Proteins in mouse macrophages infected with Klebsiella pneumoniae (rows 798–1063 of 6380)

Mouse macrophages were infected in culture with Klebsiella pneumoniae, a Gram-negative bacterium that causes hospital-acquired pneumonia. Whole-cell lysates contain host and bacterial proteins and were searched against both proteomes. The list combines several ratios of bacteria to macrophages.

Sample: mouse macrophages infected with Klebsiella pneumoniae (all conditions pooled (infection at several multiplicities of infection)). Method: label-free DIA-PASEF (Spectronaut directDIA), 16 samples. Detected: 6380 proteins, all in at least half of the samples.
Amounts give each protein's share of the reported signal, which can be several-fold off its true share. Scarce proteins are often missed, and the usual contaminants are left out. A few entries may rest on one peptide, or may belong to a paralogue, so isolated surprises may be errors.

Rank	Symbol	Accession	Protein name	Matched species	Abundance (ppm)
798	Snrpa	Q62189	U1 small nuclear ribonucleoprotein A	Mus musculus	170
799	Gnb1	P62874	Guanine nucleotide-binding protein G(I)/G(S)/G(T) subunit beta-1	Mus musculus	170
800	Rrm1	P07742	Ribonucleoside-diphosphate reductase large subunit	Mus musculus	170
801	Wdr43	Q6ZQL4	WD repeat-containing protein 43	Mus musculus	170
802	Snrpf	P62307	Small nuclear ribonucleoprotein F	Mus musculus	170
803	Rsu1	Q01730	Ras suppressor protein 1	Mus musculus	170
804	Hdgf	P51859	Hepatoma-derived growth factor	Mus musculus	170
805	Cdk1	P11440	Cyclin-dependent kinase 1	Mus musculus	170
806	Ctnnd1	P30999	Catenin delta-1	Mus musculus	170
807	Hdac2	P70288	Histone deacetylase 2	Mus musculus	170
808	Hmga1	P17095	High mobility group protein HMG-I/HMG-Y	Mus musculus	170
809	Srsf9	Q9D0B0	Serine/arginine-rich splicing factor 9	Mus musculus	170
810	Lypla1	P97823	Acyl-protein thioesterase 1	Mus musculus	170
811	Plin3	Q9DBG5	Perilipin-3	Mus musculus	170
812	Eif4b	Q8BGD9	Eukaryotic translation initiation factor 4B	Mus musculus	170
813	Lars2	Q8VDC0	Probable leucine--tRNA ligase, mitochondrial	Mus musculus	170
814	Psmd13	Q9WVJ2	26S proteasome non-ATPase regulatory subunit 13	Mus musculus	170
815	Sec23b	Q9D662	Protein transport protein Sec23B	Mus musculus	170
816	Eif2s1	Q6ZWX6	Eukaryotic translation initiation factor 2 subunit 1	Mus musculus	170
817	Mrps23	Q8VE22	Small ribosomal subunit protein mS23	Mus musculus	170
818	Niban2	Q8R1F1	Protein Niban 2	Mus musculus	170
819	Xrn2	Q9DBR1	5'-3' exoribonuclease 2	Mus musculus	170
820	Tbca	P48428	Tubulin-specific chaperone A	Mus musculus	170
821	Sgpl1	Q8R0X7	Sphingosine-1-phosphate lyase 1	Mus musculus	170
822	Hyou1	Q9JKR6	Hypoxia up-regulated protein 1	Mus musculus	170
823	Sae1	Q9R1T2	SUMO-activating enzyme subunit 1	Mus musculus	170
824	Pus7	Q91VU7	Pseudouridylate synthase 7 homolog	Mus musculus	170
825	Ddx23	D3Z0M9	Probable ATP-dependent RNA helicase DDX23	Mus musculus	170
826	Tcerg1	Q8CGF7	Transcription elongation regulator 1	Mus musculus	170
827	Tmc5	Q32NZ6	Transmembrane channel-like protein 5	Mus musculus	170
828	Clta	O08585	Clathrin light chain A	Mus musculus	170
829	Pitpna	P53810	Phosphatidylinositol transfer protein alpha isoform	Mus musculus	170
830	Ywhah	P68510	14-3-3 protein eta	Mus musculus	170
831	Hexa	P29416	Beta-hexosaminidase subunit alpha	Mus musculus	170
832	Ptms	Q9D0J8	Parathymosin	Mus musculus	170
833	Rbbp4	Q60972	Histone-binding protein RBBP4	Mus musculus	170
834	Atad3a	Q925I1	ATPase family AAA domain-containing protein 3A	Mus musculus	170
835	Hnrnpll	Q921F4	Heterogeneous nuclear ribonucleoprotein L-like	Mus musculus	170
836	Cd36	Q08857	Platelet glycoprotein 4	Mus musculus	170
837	Lonp1	Q8CGK3	Lon protease homolog, mitochondrial	Mus musculus	170
838	Araf	P04627	Serine/threonine-protein kinase A-Raf	Mus musculus	170
839	Pcnp	Q6P8I4	PEST proteolytic signal-containing nuclear protein	Mus musculus	170
840	Actr1b	Q8R5C5	Beta-centractin	Mus musculus	170
841	Pbdc1	Q9D0B6	Protein PBDC1	Mus musculus	170
842	Slc25a13	Q9QXX4	Electrogenic aspartate/glutamate antiporter SLC25A13, mitochondrial	Mus musculus	170
843	Ppp2r1b	Q7TNP2	Serine/threonine-protein phosphatase 2A 65 kDa regulatory subunit A beta isoform	Mus musculus	160
844	Top2b	Q64511	DNA topoisomerase 2-beta	Mus musculus	160
845	Lman2	Q9DBH5	Vesicular integral-membrane protein VIP36	Mus musculus	160
846	Ddx47	Q9CWX9	Probable ATP-dependent RNA helicase DDX47	Mus musculus	160
847	Spr	Q91XH5	Sepiapterin reductase	Mus musculus	160
848	Nrdc	Q8BHG1	Nardilysin	Mus musculus	160
849	Ptbp3	Q8BHD7	Polypyrimidine tract-binding protein 3	Mus musculus	160
850	Wdr12	Q9JJA4	Ribosome biogenesis protein WDR12	Mus musculus	160
851	Rfc4	Q99J62	Replication factor C subunit 4	Mus musculus	160
852	Naa50	Q6PGB6	N-alpha-acetyltransferase 50	Mus musculus	160
853	Tm9sf3	Q9ET30	Transmembrane 9 superfamily member 3	Mus musculus	160
854	Dtymk	P97930	Thymidylate kinase	Mus musculus	160
855	Pes1	Q9EQ61	Pescadillo homolog	Mus musculus	160
856	Tial1	Q921W2	Nucleolysin TIAR	Mus musculus	160
857	Vma22	Q8VE99	Vacuolar ATPase assembly protein VMA22	Mus musculus	160
858	Hcfc1	Q61191	Host cell factor 1	Mus musculus	160
859	Smc1a	Q9CU62	Structural maintenance of chromosomes protein 1A	Mus musculus	160
860	Ctsc	P97821	Dipeptidyl peptidase 1	Mus musculus	160
861	Psmd9	Q9CR00	26S proteasome non-ATPase regulatory subunit 9	Mus musculus	160
862	Drg2	Q9QXB9	Developmentally-regulated GTP-binding protein 2	Mus musculus	160
863	Myo1f	Q8CG29	Myosin IF	Mus musculus	160
864	Arl3	Q9WUL7	ADP-ribosylation factor-like protein 3	Mus musculus	160
865	Sbds	P70122	Ribosome maturation protein SBDS	Mus musculus	160
866	Pdxk	Q8K183	Pyridoxal kinase	Mus musculus	160
867	Uqcrfs1	Q9CR68	Cytochrome b-c1 complex subunit Rieske, mitochondrial	Mus musculus	160
868	Eif3d	O70194	Eukaryotic translation initiation factor 3 subunit D	Mus musculus	160
869	Eif4g2	G3XA17	Eukaryotic translation initiation factor 4 gamma 2	Mus musculus	160
870	Cluh	A0A0R4J140	Clustered mitochondria protein homolog	Mus musculus	160
871	Gpnmb	Q99P91	Transmembrane glycoprotein NMB	Mus musculus	160
872	Eif2a	Q8BJW6	Eukaryotic translation initiation factor 2A	Mus musculus	160
873	Dync1li1	Q8R1Q8	Cytoplasmic dynein 1 light intermediate chain 1	Mus musculus	160
874	Sf3a3	Q9D554	Splicing factor 3A subunit 3	Mus musculus	160
875	Casp6	O08738	Caspase-6	Mus musculus	160
876	Psma1	Q9R1P4	Proteasome subunit alpha type-1	Mus musculus	160
877	Aimp1	P31230	Aminoacyl tRNA synthase complex-interacting multifunctional protein 1	Mus musculus	160
878	Ranbp2	Q9ERU9	E3 SUMO-protein ligase RanBP2	Mus musculus	160
879	Fus	P56959	RNA-binding protein FUS	Mus musculus	160
880	Fxr1	Q61584	RNA-binding protein FXR1	Mus musculus	160
881	Ubap2l	Q80X50	Ubiquitin-associated protein 2-like	Mus musculus	160
882	Lrp1	Q91ZX7	Prolow-density lipoprotein receptor-related protein 1	Mus musculus	150
883	Tra2a	Q6PFR5	Transformer-2 protein homolog alpha	Mus musculus	150
884	Preb	Q9WUQ2	Guanine nucleotide-exchange factor SEC12	Mus musculus	150
885	Cox5a	P12787	Cytochrome c oxidase subunit 5A, mitochondrial	Mus musculus	150
886	Ass1	P16460	Argininosuccinate synthase	Mus musculus	150
887	Snw1	Q9CSN1	SNW domain-containing protein 1	Mus musculus	150
888	Aimp2	Q8R3V2	Aminoacyl tRNA synthase complex-interacting multifunctional protein 2	Mus musculus	150
889	Acly	Q91V92	ATP-citrate synthase	Mus musculus	150
890	Pgp	Q8CHP8	Glycerol-3-phosphate phosphatase	Mus musculus	150
891	Trmt2a	Q8BNV1	tRNA (uracil-5-)-methyltransferase homolog A	Mus musculus	150
892	Hat1	Q8BY71	Histone acetyltransferase type B catalytic subunit	Mus musculus	150
893	Top2a	Q01320	DNA topoisomerase 2-alpha	Mus musculus	150
894	Fen1	Q91Z50	Flap endonuclease 1	Mus musculus	150
895	Qdpr	Q8BVI4	Dihydropteridine reductase	Mus musculus	150
896	Dis3	Q9CSH3	Exosome complex exonuclease RRP44	Mus musculus	150
897	Mtch2	Q791V5	Mitochondrial carrier homolog 2	Mus musculus	150
898	Maoa	Q64133	Amine oxidase [flavin-containing] A	Mus musculus	150
899	Cotl1	Q9CQI6	Coactosin-like protein	Mus musculus	150
900	Sec24c	A0A286YDI8	SEC24 homolog C, COPII coat complex component	Mus musculus	150
901	Ddx19a	Q61655	ATP-dependent RNA helicase DDX19A	Mus musculus	150
902	Timm8a1	Q9WVA2	Mitochondrial import inner membrane translocase subunit Tim8 A	Mus musculus	150
903	Hexb	P20060	Beta-hexosaminidase subunit beta	Mus musculus	150
904	Rbm8a	Q9CWZ3	RNA-binding protein 8A	Mus musculus	150
905	P4ha1	Q60715	Prolyl 4-hydroxylase subunit alpha-1	Mus musculus	150
906	Ndufa10	Q99LC3	NADH dehydrogenase [ubiquinone] 1 alpha subcomplex subunit 10, mitochondrial	Mus musculus	150
907	Pmpca	Q9DC61	Mitochondrial-processing peptidase subunit alpha	Mus musculus	150
908	Psph	Q99LS3	Phosphoserine phosphatase	Mus musculus	150
909	Vapa	Q9WV55	Vesicle-associated membrane protein-associated protein A	Mus musculus	150
910	Ube2l3	P68037	Ubiquitin-conjugating enzyme E2 L3	Mus musculus	150
911	Gapvd1	Q6PAR5	GTPase-activating protein and VPS9 domain-containing protein 1	Mus musculus	150
912	Npm1	Q61937	Nucleophosmin	Mus musculus	150
913	Cpne1	Q8C166	Copine-1	Mus musculus	150
914	Ubqln1	Q8R317	Ubiquilin-1	Mus musculus	150
915	Slc25a12	Q8BH59	Electrogenic aspartate/glutamate antiporter SLC25A12, mitochondrial	Mus musculus	150
916	Hp1bp3	Q3TEA8	Heterochromatin protein 1-binding protein 3	Mus musculus	150
917	Prrc2c	Q3TLH4	Protein PRRC2C	Mus musculus	150
918	Ncstn	P57716	Nicastrin	Mus musculus	150
919	Gfus	P23591	GDP-L-fucose synthase	Mus musculus	150
920	Ndufa2	Q9CQ75	NADH dehydrogenase [ubiquinone] 1 alpha subcomplex subunit 2	Mus musculus	150
921	Mat2b	Q99LB6	Methionine adenosyltransferase 2 subunit beta	Mus musculus	150
922	Dock2	Q8C3J5	Dedicator of cytokinesis protein 2	Mus musculus	150
923	Ada	P03958	Adenosine deaminase	Mus musculus	150
924	Lig1	P37913	DNA ligase 1	Mus musculus	150
925	Snrpe	P62305	Small nuclear ribonucleoprotein E	Mus musculus	140
926	Atp6v0a1	Q9Z1G4	V-type proton ATPase 116 kDa subunit a 1	Mus musculus	140
927	Cept1	Q8BGS7	Choline/ethanolaminephosphotransferase 1	Mus musculus	140
928	Mvp	E9Q3X0	Major vault protein	Mus musculus	140
929	Eif3i	Q9QZD9	Eukaryotic translation initiation factor 3 subunit I	Mus musculus	140
930	Rab6a	P35279	Ras-related protein Rab-6A	Mus musculus	140
931	Tmsb10	Q6ZWY8	Thymosin beta-10	Mus musculus	140
932	Dctn2	Q99KJ8	Dynactin subunit 2	Mus musculus	140
933	Acat2	Q8CAY6	Acetyl-CoA acetyltransferase, cytosolic	Mus musculus	140
934	Ppat	Q8CIH9	Amidophosphoribosyltransferase	Mus musculus	140
935	Acot13	Q9CQR4	Acyl-coenzyme A thioesterase 13	Mus musculus	140
936	Cycs	P62897	Cytochrome c, somatic	Mus musculus	140
937	Exosc9	Q9JHI7	Exosome complex component RRP45	Mus musculus	140
938	Psmc4	P54775	26S proteasome regulatory subunit 6B	Mus musculus	140
939	Atp6v1f	Q9D1K2	V-type proton ATPase subunit F	Mus musculus	140
940	Chd4	Q6PDQ2	Chromodomain-helicase-DNA-binding protein 4	Mus musculus	140
941	Chchd2	Q9D1L0	Coiled-coil-helix-coiled-coil-helix domain-containing protein 2	Mus musculus	140
942	Hmgcs1	Q8JZK9	Hydroxymethylglutaryl-CoA synthase, cytoplasmic	Mus musculus	140
943	Pdcd10	Q8VE70	Programmed cell death protein 10	Mus musculus	140
944	Lrrc40	Q9CRC8	Leucine-rich repeat-containing protein 40	Mus musculus	140
945	Asph	Q8BSY0	Aspartyl/asparaginyl beta-hydroxylase	Mus musculus	140
946	Als2cl	Q60I26	ALS2 C-terminal-like protein	Mus musculus	140
947	Spout1	Q3UHX9	28S rRNA (uridine-N(3))-methyltransferase	Mus musculus	140
948	Srrt	Q99MR6	Serrate RNA effector molecule homolog	Mus musculus	140
949	Ap2m1	P84091	AP-2 complex subunit mu	Mus musculus	140
950	Prmt5	Q8CIG8	Protein arginine N-methyltransferase 5	Mus musculus	140
951	Dnm2	P39054	Dynamin-2	Mus musculus	140
952	B2m	P01887	Beta-2-microglobulin	Mus musculus	140
953	Dlat	Q8BMF4	Dihydrolipoyllysine-residue acetyltransferase component of pyruvate dehydrogenase complex, mitochondrial	Mus musculus	140
954	Safb2	Q80YR5	Scaffold attachment factor B2	Mus musculus	140
955	Srsf11	E9Q6E5	Serine and arginine-rich splicing factor 11	Mus musculus	140
956	Ckap4	Q8BMK4	Cytoskeleton-associated protein 4	Mus musculus	140
957	Ebna1bp2	Q9D903	Probable rRNA-processing protein EBP2	Mus musculus	140
958	Lta4h	P24527	Leukotriene A-4 hydrolase	Mus musculus	140
959	Efhd2	Q8C845	EF hand domain containing 2	Mus musculus	140
960	Bcat1	P24288	Branched-chain-amino-acid aminotransferase, cytosolic	Mus musculus	140
961	Heatr1	G3X9B1	HEAT repeat-containing protein 1	Mus musculus	140
962	Abcf2	Q99LE6	ATP-binding cassette sub-family F member 2	Mus musculus	140
963	Dpysl4	O35098	Dihydropyrimidinase-related protein 4	Mus musculus	140
964	H2-D1	P01900	H-2 class I histocompatibility antigen, D-D alpha chain	Mus musculus	140
965	Ppp1cc	P63087	Serine/threonine-protein phosphatase PP1-gamma catalytic subunit	Mus musculus	140
966	rlmD	A6TD57	23S rRNA (uracil(1939)-C(5))-methyltransferase RlmD	Klebsiella pneumoniae	140
967	Copb1	Q9JIF7	Coatomer subunit beta	Mus musculus	140
968	Fads1	Q920L1	Acyl-CoA (8-3)-desaturase	Mus musculus	140
969	Bid	P70444	BH3-interacting domain death agonist	Mus musculus	140
970	Tsr1	Q5SWD9	Pre-rRNA-processing protein TSR1 homolog	Mus musculus	140
971	Rbm17	Q8JZX4	Splicing factor 45	Mus musculus	140
972	Clic4	Q9QYB1	Chloride intracellular channel protein 4	Mus musculus	140
973	Bzw2	Q91VK1	eIF5-mimic protein 1	Mus musculus	140
974	Nup93	Q8BJ71	Nuclear pore complex protein Nup93	Mus musculus	140
975	Idh3g	P70404	Isocitrate dehydrogenase [NAD] subunit gamma 1, mitochondrial	Mus musculus	140
976	Cd63	P41731	CD63 antigen	Mus musculus	140
977	Hsd17b10	Q99N15	3-hydroxyacyl-CoA dehydrogenase type-2	Mus musculus	140
978	Pmm2	Q9Z2M7	Phosphomannomutase 2	Mus musculus	140
979	Ap1s1	P61967	AP-1 complex subunit sigma-1A	Mus musculus	140
980	Pafah1b2	Q61206	Platelet-activating factor acetylhydrolase IB subunit alpha2	Mus musculus	140
981	Bag2	Q91YN9	BAG family molecular chaperone regulator 2	Mus musculus	140
982	Nln	Q91YP2	Neurolysin, mitochondrial	Mus musculus	140
983	Psmb7	P70195	Proteasome subunit beta type-7	Mus musculus	140
984	Gspt1	Q8R050	Eukaryotic peptide chain release factor GTP-binding subunit ERF3A	Mus musculus	140
985	Lactb2	Q99KR3	Endoribonuclease LACTB2	Mus musculus	140
986	Ubtf	A2AWT5	Nucleolar transcription factor 1	Mus musculus	140
987	Sdf2l1	Q9ESP1	Stromal cell-derived factor 2-like protein 1	Mus musculus	140
988	Necap1	Q9CR95	Adaptin ear-binding coat-associated protein 1	Mus musculus	140
989	Fam50a	Q9WV03	Protein FAM50A	Mus musculus	140
990	Cfdp1	O88271	Craniofacial development protein 1	Mus musculus	130
991	Smyd5	Q3TYX3	Protein-lysine N-trimethyltransferase SMYD5	Mus musculus	130
992	Prkcd	P28867	Protein kinase C delta type	Mus musculus	130
993	Psmg2	Q9EST4	Proteasome assembly chaperone 2	Mus musculus	130
994	Uso1	Q9Z1Z0	General vesicular transport factor p115	Mus musculus	130
995	Nvl	Q9DBY8	Nuclear valosin-containing protein-like	Mus musculus	130
996	Hkdc1	Q91W97	Hexokinase HKDC1	Mus musculus	130
997	Nras	P08556	GTPase NRas	Mus musculus	130
998	Rbm19	Q8R3C6	Probable RNA-binding protein 19	Mus musculus	130
999	S100a10	P08207	Protein S100-A10	Mus musculus	130
1000	Ndufv2	Q9D6J6	NADH dehydrogenase [ubiquinone] flavoprotein 2, mitochondrial	Mus musculus	130
1001	Pfdn1	Q9CWM4	Prefoldin subunit 1	Mus musculus	130
1002	C3	P01027	Complement C3	Mus musculus	130
1003	Atp6v1c1	Q9Z1G3	V-type proton ATPase subunit C 1	Mus musculus	130
1004	Park7	Q99LX0	Parkinson disease protein 7 homolog	Mus musculus	130
1005	Vma21	Q78T54	Vacuolar ATPase assembly integral membrane protein Vma21	Mus musculus	130
1006	Scly	Q9JLI6	Selenocysteine lyase	Mus musculus	130
1007	Mrps22	Q9CXW2	Small ribosomal subunit protein mS22	Mus musculus	130
1008	QNG1	G3X8U3	Queuosine 5'-phosphate N-glycosylase/hydrolase	Mus musculus	130
1009	Csnk2b	P67871	Casein kinase II subunit beta	Mus musculus	130
1010	Ddx42	Q810A7	ATP-dependent RNA helicase DDX42	Mus musculus	130
1011	Rac1	P63001	Ras-related C3 botulinum toxin substrate 1	Mus musculus	130
1012	Tecr	Q9CY27	Very-long-chain enoyl-CoA reductase	Mus musculus	130
1013	Lsp1	P19973	Lymphocyte-specific protein 1	Mus musculus	130
1014	Timm9	Q9WV98	Mitochondrial import inner membrane translocase subunit Tim9	Mus musculus	130
1015	Poldip2	Q91VA6	Polymerase delta-interacting protein 2	Mus musculus	130
1016	Phpt1	Q9DAK9	14 kDa phosphohistidine phosphatase	Mus musculus	130
1017	Rpl19	P84099	Large ribosomal subunit protein eL19	Mus musculus	130
1018	Qki	Q9QYS9	KH domain-containing RNA-binding protein QKI	Mus musculus	130
1019	Ifi30	Q9ESY9	Gamma-interferon-inducible lysosomal thiol reductase	Mus musculus	130
1020	Ogdh	Q60597	2-oxoglutarate dehydrogenase complex component E1	Mus musculus	130
1021	Atp1b3	P97370	Sodium/potassium-transporting ATPase subunit beta-3	Mus musculus	130
1022	Pls3	Q99K51	Plastin-3	Mus musculus	130
1023	Eif2b3	B1AUN2	Translation initiation factor eIF2B subunit gamma	Mus musculus	130
1024	Arsb	P50429	Arylsulfatase B	Mus musculus	130
1025	Psmb10	O35955	Proteasome subunit beta type-10	Mus musculus	130
1026	Steap3	Q8CI59	Metalloreductase STEAP3	Mus musculus	130
1027	Flnb	Q80X90	Filamin-B	Mus musculus	130
1028	Gpd2	Q64521	Glycerol-3-phosphate dehydrogenase, mitochondrial	Mus musculus	130
1029	Map4	P27546	Microtubule-associated protein 4	Mus musculus	130
1030	Sec13	Q9D1M0	Protein SEC13 homolog	Mus musculus	130
1031	Colgalt1	Q8K297	Procollagen galactosyltransferase 1	Mus musculus	130
1032	Gnas	P63094	Guanine nucleotide-binding protein G(s) subunit alpha isoforms short	Mus musculus	130
1033	Atad1	Q9D5T0	Outer mitochondrial transmembrane helix translocase	Mus musculus	130
1034	Nudt21	Q9CQF3	Cleavage and polyadenylation specificity factor subunit 5	Mus musculus	130
1035	Farsa	Q8C0C7	Phenylalanine--tRNA ligase alpha subunit	Mus musculus	130
1036	Grk2	Q99MK8	Beta-adrenergic receptor kinase 1	Mus musculus	130
1037	Lyn	P25911	Tyrosine-protein kinase Lyn	Mus musculus	130
1038	Ogt	Q8CGY8	UDP-N-acetylglucosamine--peptide N-acetylglucosaminyltransferase 110 kDa subunit	Mus musculus	130
1039	Ndufs3	Q9DCT2	NADH dehydrogenase [ubiquinone] iron-sulfur protein 3, mitochondrial	Mus musculus	130
1040	Psmb8	P28063	Proteasome subunit beta type-8	Mus musculus	130
1041	Nip7	Q9CXK8	60S ribosome subunit biogenesis protein NIP7 homolog	Mus musculus	130
1042	Rpf2	Q9JJ80	Ribosome production factor 2 homolog	Mus musculus	130
1043	Hnrnpul2	Q00PI9	Heterogeneous nuclear ribonucleoprotein U-like protein 2	Mus musculus	130
1044	Myef2	Q8C854	Myelin expression factor 2	Mus musculus	130
1045	Btf3	Q64152	Transcription factor BTF3	Mus musculus	130
1046	Ilf3	Q9Z1X4	Interleukin enhancer-binding factor 3	Mus musculus	130
1047	Wdr5	P61965	WD repeat-containing protein 5	Mus musculus	130
1048	Osbpl8	B9EJ86	Oxysterol-binding protein-related protein 8	Mus musculus	130
1049	Sacm1l	Q9EP69	Phosphatidylinositol-3-phosphatase SAC1	Mus musculus	130
1050	Atg7	Q9D906	Ubiquitin-like modifier-activating enzyme ATG7	Mus musculus	130
1051	Hnrnpa0	Q9CX86	Heterogeneous nuclear ribonucleoprotein A0	Mus musculus	130
1052	Memo1	Q91VH6	Protein MEMO1	Mus musculus	130
1053	Pwp2	Q8BU03	Periodic tryptophan protein 2 homolog	Mus musculus	130
1054	Lnpep	Q8C129	Leucyl-cystinyl aminopeptidase	Mus musculus	120
1055	Pgrmc2	Q80UU9	Membrane-associated progesterone receptor component 2	Mus musculus	120
1056	Suclg2	Q9Z2I8	Succinate--CoA ligase [GDP-forming] subunit beta, mitochondrial	Mus musculus	120
1057	Tmlhe	Q91ZE0	Trimethyllysine dioxygenase, mitochondrial	Mus musculus	120
1058	Hmox2	O70252	Heme oxygenase 2	Mus musculus	120
1059	Ilf2	Q9CXY6	Interleukin enhancer-binding factor 2	Mus musculus	120
1060	Nob1	Q8BW10	RNA-binding protein NOB1	Mus musculus	120
1061	Dkc1	Q9ESX5	H/ACA ribonucleoprotein complex subunit DKC1	Mus musculus	120
1062	Cops4	O88544	COP9 signalosome complex subunit 4	Mus musculus	120
1063	Gcn1	E9PVA8	Stalled ribosome sensor GCN1	Mus musculus	120